Eukaryotic translation initiation factor 5A (EIF5A) in Macaca mulatta

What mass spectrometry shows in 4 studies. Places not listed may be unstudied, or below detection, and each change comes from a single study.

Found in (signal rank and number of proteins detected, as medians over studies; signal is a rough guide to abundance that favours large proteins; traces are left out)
  thymus | no. 270 of 6800 (1 study)
  pancreas | no. 240 of 5300 (1 study)
  spleen | no. 330 of 6400 (1 study)
  cecum | no. 370 of 6500 (1 study)
  skin of back | no. 380 of 5300 (1 study)
  skeletal muscle | no. 260 of 2000 (1 study)
  ileocecum | no. 420 of 5300 (1 study)
  ovary | no. 400 of 4400 (1 study)
  duodenum | no. 470 of 5900 (1 study)
  liver | no. 430 of 4900 (1 study)
  aortic arch | no. 440 of 4800 (1 study)
  pituitary gland | no. 540 of 7200 (1 study)
  stomach | no. 540 of 6600 (1 study)
  lung | no. 590 of 6200 (1 study)
  fallopian tube | no. 610 of 6400 (1 study)
  kidney | no. 660 of 5900 (1 study)
  hippocampus | no. 740 of 5800 (1 study)
  femoral vein | no. 560 of 3300 (1 study)
  thyroid gland | no. 740 of 5000 (1 study)
  dorsolateral prefrontal cortex | no. 390 of 1100 (1 study)
  hypothalamus | no. 940 of 6100 (1 study)
  primary visual cortex | no. 440 of 1200 (1 study)
  carotid artery | no. 880 of 4500 (1 study)
  facial skin | no. 780 of 3400 (1 study)
  femoral artery | no. 810 of 3500 (1 study)
  frontal pole | no. 1100 of 6000 (1 study)
  entorhinal cortex | no. 510 of 1300 (1 study)
  uterus | no. 1100 of 4800 (1 study)
  supramarginal gyrus | no. 1600 of 6200 (1 study)
  superior temporal gyrus | no. 1600 of 6000 (1 study)
  seminal plasma | no. 820 of 1600 (1 study)
  heart | no. 1300 of 3300 (1 study)
  adrenal gland | no. 2200 of 7100 (1 study)

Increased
  gestation day 110 vs day 85, in albumin-depleted amniotic fluid from pregnant rhesus macaques: 2x (n=7)
  gestation day 135 vs day 85, in albumin-depleted amniotic fluid from pregnant rhesus macaques: 1.9x (n=7)